== ERGIC2 ERGIC and golgi 2, Bos taurus ==

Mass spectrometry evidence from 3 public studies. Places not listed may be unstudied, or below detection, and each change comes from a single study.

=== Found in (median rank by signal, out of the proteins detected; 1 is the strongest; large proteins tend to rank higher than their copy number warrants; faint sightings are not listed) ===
- 4-6 cell embryo [no. 1100 of 1600 (1 study)]

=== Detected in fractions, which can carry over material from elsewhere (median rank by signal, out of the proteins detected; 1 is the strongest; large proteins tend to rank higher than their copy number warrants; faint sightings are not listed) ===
- rod outer segments, membranes [no. 58 of 2900 (1 study)]

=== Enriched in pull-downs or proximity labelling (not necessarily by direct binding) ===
- anti-alpha4s pull-down vs OX8 control antibody pull-down — immunoprecipitates from bovine testis — 4.9× (n=4)